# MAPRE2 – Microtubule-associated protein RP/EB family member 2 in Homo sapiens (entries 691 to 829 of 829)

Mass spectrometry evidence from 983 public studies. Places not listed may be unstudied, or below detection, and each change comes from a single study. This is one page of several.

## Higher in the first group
3D neurosphere culture vs 2D monolayer culture [iPSC-derived neural stem cells from human donors]: 1.5× (n=5)
day 21 neural stem cells vs day 0 iPSCs [3D neural stem cell spheroids derived from human SBAD2 iPSCs by neural induction vs human SBAD2 induced pluripotent stem cells]: 1.6× (n=5)
day 59 duct-like organoids vs day 13 pancreatic progenitors [pancreatic cells differentiated in vitro from human embryonic stem cell line HUES8]: 2.1× (n=3)
ZNF217 knockout vs wild type [human RC-K8 lymphoma cell clones]: 2× (n=4)
doxycycline-induced EWSR1-FLI1 knockdown vs untreated [human RD-ES Ewing sarcoma cells with doxycycline-inducible EWSR1-FLI1 shRNA]: 1.6× (n=3)
day 8 vs day 0 of neuronal induction, 2D culture [human ReNcell neural stem cells differentiated into neurons]: 1.7× (n=2)
day 18 vs day 0 of neuronal induction, 2D culture [human ReNcell neural stem cells differentiated into neurons]: 1.6× (n=2)
differentiated vs undifferentiated, wild type [human SH-SY5Y neuroblastoma cells]: 1.7× (n=3)
differentiation for 10 days vs undifferentiated, wild type [human SH-SY5Y neuroblastoma cells]: 2.1× (n=3)
500 nM decitabine vs untreated [human SKOV3-IP1 ovarian cancer cells]: 1.8× (n=3)
Semliki Forest virus infection vs mock [human THP-1 cells]: 1.6× (n=4)
2% DMSO vs N2B27 medium without DMSO [human naive pluripotent stem cells differentiated in 2D culture toward trophectoderm]: 5.6×
reconditioning with whole blood vs decellularized [tissue-engineered human veins]: 1.8× (n=15)

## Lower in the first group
TYW2 knockout vs wild type [human A375 melanoma cells]: 1.6× (n=6)
dexamethasone (1 µM, 48 h) vs untreated [human A549 lung adenocarcinoma cells]: 2.4× (n=4)
EBV infection (2 days) vs uninfected [primary B cells isolated from human peripheral blood and cultured]: 1.4× (n=3)
EBV infection (4 days) vs uninfected [primary B cells isolated from human peripheral blood and cultured]: 1.4× (n=3)
EBV infection (7 days) vs uninfected [primary B cells isolated from human peripheral blood and cultured]: 1.4× (n=3)
EBV infection (14 days) vs uninfected [primary B cells isolated from human peripheral blood and cultured]: 1.8× (n=3)
EBV infection (28 days) vs uninfected [primary B cells isolated from human peripheral blood and cultured]: 2.1× (n=3)
ancestral SARS-CoV-2 (7 days) vs not infected [human Calu-3 lung adenocarcinoma cells]: 1.4× (n=3)
alpha variant SARS-CoV-2 (7 days) vs not infected [human Calu-3 lung adenocarcinoma cells]: 1.6× (n=3)
48 h after BCR stimulation vs before stimulation [primary chronic lymphocytic leukemia B cells from peripheral blood of patients, cultured ex vivo]: 1.6× (n=6)
96 h after BCR stimulation vs before stimulation [primary chronic lymphocytic leukemia B cells from peripheral blood of patients, cultured ex vivo]: 1.6× (n=6)
STM METTL3 inhibitor vs DMSO [cultured human cells]: 1.5× (n=4)
embryoid body differentiation vs undifferentiated stem cells [embryoid bodies differentiated from human HS980 embryonic stem cells vs human HS980 embryonic stem cells]: 1.7× (n=3)
AAV5 triple transfection (72 h) vs mock transfection [human FreeStyle 293-F (HEK293) suspension cells]: 1.8× (n=3)
MRPS27 knockout vs wild type [human HEK293 cells]: 1.6× (n=4)
cysteine-free medium vs complete medium (24 h) [human HEK293T cells]: 1.6× (n=4)
MLN4924 vs DMSO in cysteine-free medium [human HEK293T cells]: 1.5× (n=4)
day 12 of hepatogenic differentiation vs day 0 undifferentiated [human induced pluripotent stem cells undergoing hepatogenic differentiation]: 1.6× (n=4)
simvastatin (25 µM, 48 h) vs vehicle control [human HepG2 cells]: quantified only in control (n=3, technical repeats)
aneurysm tissue without thrombus vs control aorta [infrarenal abdominal aorta tissue from human adults]: 2.9× (n=5)
lesional vs non-lesional skin of psoriasis patients [laser-microdissected inner epidermis (excluding stratum corneum) of human skin biopsies]: 1.5× (n=8)
lesional psoriasis skin vs healthy control skin [laser-microdissected inner epidermis (excluding stratum corneum) of human skin biopsies]: 2× (n=8)
passage 0 vs day 17 of differentiation [human induced pluripotent stem cells differentiated into keratinocytes in culture]: 2× (n=5)
day 4 of differentiation vs day 0 iPSCs [human Ff-I01 iPSCs differentiated into hepatocyte-like cells in 2D culture]: 3.1× (n=2)
day 7 of differentiation vs day 0 iPSCs [human Ff-I01 iPSCs differentiated into hepatocyte-like cells in 2D culture]: 5.7× (n=3)
day 9 of differentiation vs day 0 iPSCs [human Ff-I01 iPSCs differentiated into hepatocyte-like cells in 2D culture]: 5.6× (n=3)
day 11 of differentiation vs day 0 iPSCs [human Ff-I01 iPSCs differentiated into hepatocyte-like cells in 2D culture]: 8× (n=3); this study has 3 more such comparisons
heat shock (0 h recovery) vs mock shock [NP-40-soluble proteins of human K562 cells]: 1.4× (n=3)
heat shock (2 h recovery) vs mock shock [NP-40-soluble proteins of human K562 cells]: 1.3× (n=3)
heat shock (3 h recovery) vs mock shock [NP-40-soluble proteins of human K562 cells]: 1.4× (n=3)
imatinib-resistant ImR vs parental K562, both drug-free [human K562 chronic myeloid leukemia cells and their imatinib-resistant derivative ImR]: 1.9× (n=4)
differentiation day 2 (48 h) vs proliferating myoblasts (day -1) [immortalized human KM155C25 skeletal muscle satellite cells]: 1.4× (n=3)
differentiation day 3 (72 h) vs proliferating myoblasts (day -1) [immortalized human KM155C25 skeletal muscle satellite cells]: 1.6× (n=3)
differentiation day 4 (96 h) vs proliferating myoblasts (day -1) [immortalized human KM155C25 skeletal muscle satellite cells]: 1.7× (n=3)
long-term estrogen-deprived (LTED) cells in their own estrogen-free medium vs parental cells in normal medium [human MCF7 breast cancer cells]: 2.6× (n=3)
palbociclib (7 days) vs DMSO [serum-free culture medium of human MDA-MB-231 breast cancer cells]: 1.7× (n=3)
WEHI-092 (10 µM, 24 h) vs DMSO [human MDA-MB-231 breast cancer cells]: 1.5× (n=4)
TA shRNA knockdown vs wild type (10 days) [human MKL-1 Merkel cell carcinoma cells]: 1.7× (n=3)
M1 polarization (LPS + IFN-gamma) vs M2 polarization (IL-4 + IL-13) [in vitro polarized macrophages derived from blood monocytes of healthy donors]: 2.6× (n=3)
doxycycline-induced CDS2 knockout vs DMSO vehicle [human OMM2.5 uveal melanoma cells expressing Cas9 with a doxycycline-inducible CDS2 sgRNA]: 1.4× (n=3)
enlarged cells vs contact-inhibited cells, both in palbociclib for 6 days [human RPE1 cells arrested in G1 with palbociclib]: 1.3× (n=3)
retinoic acid (7 days) vs vehicle [human SH-SY5Y neuroblastoma cells]: quantified only in vehicle 7 d (n=3)
7 days after wounding vs 1 day after wounding [full-thickness skin biopsies from leg wounds of healthy older adults]: 1.4× (n=14)
FB23-2 (8 µM, 24 h) vs DMSO [patient-derived SU-DIPGXIII diffuse midline glioma cells]: 1.6× (n=3)
TNF plus cycloheximide (24 h) vs before treatment [culture supernatant of human THP-1 cells]: 2.6× (n=4)
PMA-differentiated M0 macrophages vs undifferentiated THP-1 monocytes [PMA-differentiated human THP-1 macrophages vs human THP-1 cells]: 2× (n=3)
10 µM L41 (72 h) vs untreated [human U251 glioblastoma cells]: 1.7× (n=3)
TBXT-inhibiting DARPin D4 vs control DARPin E3_5, both with non-targeting sgRNA [human UM-Chor1 chordoma cells expressing Cas9]: 1.5× (n=3)

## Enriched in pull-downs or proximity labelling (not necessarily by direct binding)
FLAG-SPSB1 pull-down vs empty vector pull-down [anti-FLAG pull-downs from human 293FT cells]: quantified only in SPSB1 bait (n=4)
BirA*-TLK2 pull-down vs BirA* alone [streptavidin pull-downs of biotinylated proteins from human AD-293 cells transiently expressing BirA* fusions, grown with biotin]: 2.3× (n=9)
BirA-ADAR1 p150 vs BirA-GFP, both poly(I:C) treated [BioID proximity-labeling pull-downs from human Flp-In T-REx 293 cells]: quantified only in p150 poly(I:C) (n=3)
wild-type Sec61b pull-down vs control pull-down [Sec61b pull-downs from human HEK293 cells]: 6.1× (n=2)
wild-type Sec61b pull-down with ER stress-inducing drug vs control pull-down [Sec61b pull-downs from human HEK293 cells]: 6.6× (n=2)
BirA*-FLAG-HDLBP induced (doxycycline) vs uninduced, both with biotin [streptavidin pull-downs of biotinylated proteins from human HEK293 Flp-In T-REx cells carrying BirA*-FLAG-HDLBP]: quantified only in HDLBP BioID (n=2)
RNPS1 C-terminal deletion-TurboID vs NLS-TurboID control [streptavidin pull-downs of biotinylated proteins from human HEK293 Flp-In T-REx cells expressing FLAG-TurboID constructs]: quantified only in RNPS1 DelC (n=4)
RNPS1 RRM-TurboID vs NLS-TurboID control [streptavidin pull-downs of biotinylated proteins from human HEK293 Flp-In T-REx cells expressing FLAG-TurboID constructs]: quantified only in RNPS1 RRM (n=4)
anti-CCT3 IP vs mock IgG IP, cytoplasmic fraction [pull-downs from the cytoplasmic fraction of DSP-crosslinked human HEK293-F cells]: quantified only in cytoplasm CCT3 (n=4)
anti-CCT3 IP vs mock IgG IP, nuclear fraction [pull-downs from the nuclear fraction of DSP-crosslinked human HEK293-F cells]: quantified only in nucleus CCT3 (n=4)
TwinStrep-AMPK alpha1 pull-down vs vector control pull-down [Strep affinity pull-downs from human HEK293T cells]: 5.9× (n=3)
wild-type eGFP-FUS co-IP vs FLAG-eGFP control co-IP [anti-GFP co-IPs from human HEK293T cells expressing eGFP-tagged proteins]: quantified only in WT FUS (n=3)
P525L eGFP-FUS co-IP vs FLAG-eGFP control co-IP [anti-GFP co-IPs from human HEK293T cells expressing eGFP-tagged proteins]: quantified only in P525L FUS (n=3)
APEX2-SEC13 vs APEX2 alone, in parental cells [human 293T cells expressing APEX2 alone or APEX2-tagged ER exit site components]: quantified only in PAR SEC13 (n=4)
APEX2-SEC23B vs APEX2 alone, in parental cells [human 293T cells expressing APEX2 alone or APEX2-tagged ER exit site components]: quantified only in PAR SEC23B (n=4)
APEX2-SEC12 vs APEX2 alone, in TECPR2 mutant cells [human 293T cells expressing APEX2 alone or APEX2-tagged ER exit site components]: quantified only in MUT SEC12 (n=4)
APEX2-SEC13 vs APEX2 alone, in TECPR2 mutant cells [human 293T cells expressing APEX2 alone or APEX2-tagged ER exit site components]: quantified only in MUT SEC13 (n=4)
FAM134C homodimer pull-down vs Venus fragments alone [anti-GFP pull-downs from human HEK293T cells transiently expressing split-Venus fragments]: quantified only in FAM134C homodimer (n=3)
FAM134B BiCAP pull-down vs control vector pull-down, both with Torin 1 [anti-GFP BiCAP pull-downs from human HEK293T cells co-expressing V1 and V2 constructs]: 3.3× (n=3)
TurboID::SQSTM1 pull-down vs TurboID alone [streptavidin pull-downs of biotinylated proteins from human HEK-293T cells transduced with lentiviral constructs]: 2.1× (n=4)
Flag-p62 pull-down vs empty vector pull-down [anti-Flag pull-downs from human HEK293T cells]: 11× (n=3)
BBS4-GFP pull-down vs GFP alone [anti-GFP pull-downs from human HEK293T cells transfected with GFP constructs]: quantified only in BBS4 bait (n=4)
BBS6-GFP pull-down vs GFP alone [anti-GFP pull-downs from human HEK293T cells transfected with GFP constructs]: quantified only in BBS6 bait (n=4)
NEK5-BioID pull-down vs empty-vector BioID [streptavidin pull-downs of biotinylated proteins from human MCF-10A breast epithelial cells stably expressing BioID fusions]: quantified only in NEK5-BioID (n=3)
BirA-KINDLIN3 vs wild type, both with biotin [streptavidin pull-downs from human NB4 promyelocytic leukemia cells differentiated with ATRA for 7 days]: quantified only in BirA-KINDLIN3 + biotin (n=3)
BirA-KINDLIN3 vs wild type, both without added biotin [streptavidin pull-downs from human NB4 promyelocytic leukemia cells differentiated with ATRA for 7 days]: quantified only in BirA-KINDLIN3 no biotin (n=3)
endocytosed biotinylated capture vs control capture, hypoxia [streptavidin pull-downs from patient-derived glioblastoma culture U3017MG]: 4.5× (n=3)
mouse anti-ITM2B pull-down vs mouse IgG control [anti-ITM2B immunoprecipitates from post-mortem human retina]: 5.9× (n=3, technical repeats)

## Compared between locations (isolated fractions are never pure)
primary adipocytes vs stromal vascular fraction [Homo sapiens]: 2.8× lower (n=7)
extracellular vesicles vs neat plasma [Homo sapiens blood plasma]: 5.6× higher (n=2, technical repeats)
density fraction 8 vs fraction 1 [extracellular vesicles isolated by density gradient from postmortem brain tissue of individuals with Alzheimer's disease]: 2.5× higher (n=5)
nucleus vs cytosol, resting cells [Homo sapiens CD4+ T cells]: 2.9× lower (n=3)
membrane/organelle fraction vs cytosol, resting cells [Homo sapiens CD4+ T cells]: 2.3× lower (n=3)
isolated cerebral vessels vs bulk cortical tissue [cortical brain tissue of healthy adult humans]: 4.5× lower (n=4)
cortical plate vs ventricular zone [microdissected layers of human developing neocortex]: 3.5× higher (n=4, technical repeats)
immortalized HCMEC/D3 cells vs primary HBMVEC [Homo sapiens]: 2.3× lower (n=3)
nuclear fraction vs cytoplasmic fraction [Homo sapiens HEK293F cells]: 1.8× lower (n=4)
microsomes vs cell lysate [human HEK293T cells expressing cleavable epitope-tagged REEP5]: 1.5× lower (n=3)
microsomes vs cell lysate [human HEK293T cells expressing cleavable epitope-tagged SEC61b]: 1.7× lower (n=3)
HT-29 cells vs iPSCs [Homo sapiens]: 2.7× lower (n=3)
Huh-7 Lunet hepatoma cells vs HEK293 cells [Homo sapiens]: 2.1× lower (n=4)
HUVECs vs iPSCs [Homo sapiens]: 3.2× higher (n=3)
neurites vs somata, wild-type ZNF804A [Homo sapiens iPSC-derived cortical neurons]: 1.7× higher (n=5)
MoVes vs small EVs [extracellular vesicles from human MDA-MB-231 breast cancer cells]: 2.3× lower (n=3)
hSYN1::dTomato+ neurons vs SOX2::EGFP+ progenitors at day 40 [Homo sapiens]: 2× higher (n=3)
hSYN1::dTomato+ neurons vs SOX2::EGFP+ progenitors at day 60 [Homo sapiens]: 1.5× higher (n=3)
hSYN1::dTomato+ neurons vs SOX2::EGFP+ progenitors at day 120 [Homo sapiens]: 1.3× higher (n=3)
ductal organoids vs exocrine tissue [Homo sapiens]: 2.8× higher (n=2)
islets vs exocrine tissue, non-pregnant [Homo sapiens]: 2.1× higher (n=6)

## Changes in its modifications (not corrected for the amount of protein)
K126 ubiquitylation (GlyGly on lysine) (Q15555): atrial fibrillation vs sinus rhythm [left atrial appendage tissue of patients undergoing cardiac valve surgery]: 1.9× higher (n=3)
K156 acetylation (Q15555): MS-275 (3 µM, 24 h) vs untreated [human HAP1 cells]: 1.5× higher (n=3)
K156 acetylation (Q15555): KANSL2 knockout vs wild type [human JJN3 multiple myeloma cells]: 3.6× higher (n=4)
K225 acetylation (Q15555): MS-275 (3 µM, 24 h) vs untreated [human HAP1 cells]: 1.4× higher (n=3)
S200 phosphorylation (Q15555): 30 min anti-IgM stimulation vs unstimulated, both with DMSO solvent [human BL-2 Burkitt lymphoma cells]: 1.8× lower (n=2)
S200 phosphorylation (Q15555): cisplatin for 24 h vs untreated, V5-CT45 cells [human OVCAR5 ovarian cancer cells]: quantified only in CT45 untreated (n=4)
S200 phosphorylation (Q15555): USP7 inhibitor (4 h) vs untreated [human retinal pigment epithelial cells]: 1.7× higher (n=2)
S200 phosphorylation (Q15555): DYRK1A(WT)-SFB overexpression vs parental [human RPE-1 retinal pigment epithelial cells]: 1.5× lower (n=4)
S200 phosphorylation (Q15555): kinase-dead DYRK1A(K188R)-SFB vs wild-type DYRK1A-SFB overexpression [human RPE-1 retinal pigment epithelial cells]: 1.8× higher (n=4)
S200 phosphorylation (Q15555): 1 day vs 0 min of differentiation [human pluripotent stem cells differentiating into cerebral organoids]: 1.3× higher (n=4)
S200 phosphorylation (Q15555): MRTX1257 (72 h) vs DMSO [human SW837 colorectal cancer cells]: 1.5× higher (n=4)
S209 phosphorylation (Q15555): 30 min anti-IgM stimulation vs unstimulated, both with DMSO solvent [human BL-2 Burkitt lymphoma cells]: 2.8× lower (n=2)
S209 phosphorylation (Q15555): brigatinib (2.5 µM, 24 h) vs untreated [human OVCAR-8 ovarian cancer cells]: 2.2× higher (n=3)
S219 phosphorylation (Q15555): CRP-XL (10 µg/ml, 5 min) vs resting [washed blood platelets from healthy adult volunteers]: 2× higher (n=5)
S219 phosphorylation (Q15555): monkeypox virus infection (12 h) vs mock [human foreskin fibroblast HFF-1 cells]: 2× lower (n=5)
S222 phosphorylation (Q15555): MRTX1257 (24 h) vs DMSO [human NCI-H358 lung cancer cells]: 1.5× higher (n=4)
S223 phosphorylation (Q15555): carboplatin vs untreated, control siRNA [human 59M ovarian cancer cells]: 5.6× lower (n=4)
S223 phosphorylation (Q15555): 10% serum (10 min) vs untreated [human HepG2 cells]: 2.9× lower (n=4)
S223 phosphorylation (Q15555): monkeypox virus infection (12 h) vs mock [human foreskin fibroblast HFF-1 cells]: 1.9× lower (n=5)
S223 phosphorylation (Q15555): vvDD-IL2 vaccinia virus infection vs mock [human PANC-1 pancreatic carcinoma cells]: 1.4× lower (n=4)
S223 phosphorylation (Q15555): 4 days vs 0 min of differentiation [human pluripotent stem cells differentiating into cerebral organoids]: 1.5× lower (n=4)
S228 phosphorylation (Q15555): vvDD-IL2 vaccinia virus infection vs mock [human PANC-1 pancreatic carcinoma cells]: 2.4× lower (n=4)
S228 phosphorylation (Q15555): USP7 inhibitor (2 h) vs untreated [human retinal pigment epithelial cells]: 1.4× higher (n=3)
S228 phosphorylation (Q15555): okadaic acid vs untreated [human retinal pigment epithelial cells]: 1.7× higher (n=3)
S229 phosphorylation (Q15555): USP7 inhibitor (2 h) vs untreated [human retinal pigment epithelial cells]: 1.4× higher (n=3)
S229 phosphorylation (Q15555): okadaic acid vs untreated [human retinal pigment epithelial cells]: 2.1× higher (n=3)
T217 phosphorylation (Q15555): CT45 siRNA vs control siRNA, untreated [human 59M ovarian cancer cells]: 1.9× higher (n=4)
T217 phosphorylation (Q15555): 10 µM L41 (72 h) vs untreated [human U251 glioblastoma cells]: 2.2× lower (n=4)
Y167 phosphotyrosine (Q15555): CRP-XL (10 µg/ml, 5 min) vs resting [washed blood platelets from healthy adult volunteers]: 1.5× higher (n=5)